# tpi-1, Triosephosphate isomerase in Caenorhabditis elegans

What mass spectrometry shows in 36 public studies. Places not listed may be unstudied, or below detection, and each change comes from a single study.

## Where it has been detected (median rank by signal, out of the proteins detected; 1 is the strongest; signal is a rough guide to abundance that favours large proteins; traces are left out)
- dauer larva  #31 of 3100 (1 study)
- larva  #73 of 3300 (1 study)
- gravid adult  #140 of 3400 (1 study)
- whole body  #180 of 4900 (10 studies, middle half 160 to 180)
- whole animal  #220 of 4300 (5 studies, 46 to 380)
- embryo  #150 of 1900 (1 study)
- L4 larva  #220 of 3800 (2 studies, 180 to 260)
- whole organism  #250 of 3800 (7 studies, 72 to 400)
- whole worm  #200 of 1400 (1 study)
- young adult  #300 of 3000 (4 studies, 170 to 850)
- gonad  #320 of 2500 (1 study)
- adult worm  #300 of 2100 (1 study)
- intestine  #480 of 2100 (1 study)
- germline  #300 of 720 (1 study)

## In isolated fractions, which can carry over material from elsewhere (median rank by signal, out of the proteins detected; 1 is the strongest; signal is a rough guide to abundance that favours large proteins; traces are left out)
- whole-animal lysate, soluble fraction  #36 of 4000 (1 study)
- whole animal, insoluble fraction  #250 of 3900 (1 study)
- L4 larva, mitochondria  #500 of 5900 (1 study)
- larva, soluble fraction  #230 of 790 (1 study)
- whole animal, polysomes  #650 of 2900 (1 study)
- whole-animal lysate, insoluble fraction  #710 of 2700 (1 study)

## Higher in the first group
- insoluble fraction of lysate from non-synchronized hsp-17 deletion Caenorhabditis elegans heated at 37 °C | added Sip1 vs no added chaperone | 1.9-fold (n=4)
- whole adult C. elegans worms | day 5 vs day 1 of adulthood, wild type | 1.5-fold (n=4)

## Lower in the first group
- whole adult C. elegans worms | day 15 vs day 1 of adulthood, wild type | 1.5-fold (n=4)